# FAM136A, Family with sequence similarity 136 member A, Chlorocebus sabaeus

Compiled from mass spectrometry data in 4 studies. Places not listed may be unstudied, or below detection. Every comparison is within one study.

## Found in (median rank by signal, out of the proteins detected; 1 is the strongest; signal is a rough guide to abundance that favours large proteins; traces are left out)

• Vero E6 cells | rank 1300 of 5100 (2 studies, 1200 to 1300)
• Vero E6 cells (Chlorocebus sabaeus with Severe acute respiratory syndrome coronavirus 2) | rank 1300 of 4400 (3 studies, 690 to 2400)
• COS-7 cells | rank 4400 of 7900 (1 study)